== LPU83_0203 (Peptide ABC transporter substrate-binding protein), Rhizobium favelukesii ==

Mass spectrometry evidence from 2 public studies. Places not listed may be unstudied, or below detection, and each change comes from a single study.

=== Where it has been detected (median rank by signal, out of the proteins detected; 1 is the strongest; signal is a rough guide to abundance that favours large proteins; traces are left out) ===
- cultured cells [#1700 of 3300 (1 study)]

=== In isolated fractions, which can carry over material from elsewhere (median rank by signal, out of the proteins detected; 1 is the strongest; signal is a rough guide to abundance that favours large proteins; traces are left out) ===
- cultured cells, cytosol [#310 of 1800 (1 study)]
- cultured cells, culture medium [#280 of 1000 (1 study)]